# ddrD, DNA damage response protein D, Deinococcus radiodurans

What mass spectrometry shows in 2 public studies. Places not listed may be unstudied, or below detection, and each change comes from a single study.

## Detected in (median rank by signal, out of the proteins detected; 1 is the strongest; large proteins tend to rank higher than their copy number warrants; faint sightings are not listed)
* cultured cells  #610 of 1500 (2 studies, 270 to 940)

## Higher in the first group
* Deinococcus radiodurans R1 cultures grown to exponential phase | 10 kGy ionizing radiation vs unirradiated, 1 h recovery | quantified only in IR 1 h (n=3)
* Deinococcus radiodurans R1 cultures grown to exponential phase | 10 kGy ionizing radiation vs unirradiated, 2 h recovery | 29-fold (n=3)
* Deinococcus radiodurans R1 cultures grown to exponential phase | 10 kGy ionizing radiation vs unirradiated, 4 h recovery | 48-fold (n=3)